## DRP3A, Dynamin-related protein 3A in Arabidopsis thaliana

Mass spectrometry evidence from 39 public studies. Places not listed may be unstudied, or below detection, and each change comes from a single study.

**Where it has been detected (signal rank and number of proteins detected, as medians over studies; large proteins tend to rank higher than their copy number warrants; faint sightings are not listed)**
- root: #1200 of 5700 (6 studies, 620 to 1900)
- seed: #1400 of 7800 (1 study)
- shoot: #1600 of 5200 (4 studies, 1000 to 2700)
- cell suspension culture: #1500 of 4800 (1 study)
- leaf epidermis (Arabidopsis thaliana with Fusarium graminearum): #1300 of 3600 (1 study)
- whole plant: #1700 of 4600 (5 studies, 1300 to 2900)
- mature pollen: #1700 of 3700 (1 study)
- embryo: #1300 of 1900 (1 study)
- leaf: #1700 of 3100 (3 studies, 1500 to 2200)
- cultured cells: #2200 of 5100 (2 studies, 1500 to 3000)
- leaf epidermis: #1900 of 3700 (1 study)
- seedling: #2300 of 4700 (13 studies, middle half 1400 to 2600)
- dry seed: #1900 of 2800 (1 study)

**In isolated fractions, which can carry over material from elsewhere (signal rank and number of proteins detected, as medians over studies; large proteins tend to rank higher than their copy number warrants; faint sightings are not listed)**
- root, plasma membrane: #770 of 4800 (1 study)
- seed, polysomes: #1400 of 6400 (1 study)

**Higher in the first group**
- imbibed (48 h) vs freshly harvested seeds, polysomal fraction, in seeds of Arabidopsis thaliana accession Col-0: 4.4x (n=3)
- imbibed (48 h) vs after-ripened seeds, monosomal fraction, in seeds of Arabidopsis thaliana accession Cvi-0: 2.9x (n=3)

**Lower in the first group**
- 8 h high light vs normal light, in leaves of 5-week-old Arabidopsis thaliana Col-0 plants: 3.1x (n=4)
- 8 h high light vs normal light, in deg1 mutant, in leaves of 5-week-old Arabidopsis thaliana Col-0 plants: 4.2x (n=4)
- Cvi-0 vs Col-0, imbibed seeds, monosomal fraction, in seeds of Arabidopsis thaliana accession Cvi-0 vs seeds of Arabidopsis thaliana accession Col-0: 2.9x (n=3)
- Cvi-0 vs Col-0, imbibed seeds, polysomal fraction, in seeds of Arabidopsis thaliana accession Cvi-0 vs seeds of Arabidopsis thaliana accession Col-0: 2.7x (n=3)

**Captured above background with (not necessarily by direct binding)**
- AHA-labelled click enrichment vs no-AHA control, in click-enriched newly synthesized proteins from Arabidopsis thaliana seedlings: 2.7x (n=4)
- TurboID-YFP-LTI6b pull-down vs untagged rhm1-1 background, in streptavidin pull-downs from biotin-treated rhm1-1 mutant seedlings expressing TurboID-YFP-LTI6b vs streptavidin pull-downs from biotin-treated rhm1-1 mutant seedlings without TurboID construct: 9.9x (n=3)
- ACINUS-VENUS-TurboID pull-down vs YFP-TurboID control pull-down, in anti-GFP pull-downs from nucleus-enriched extracts of 10-day-old Arabidopsis thaliana seedlings: 7.3x (n=3)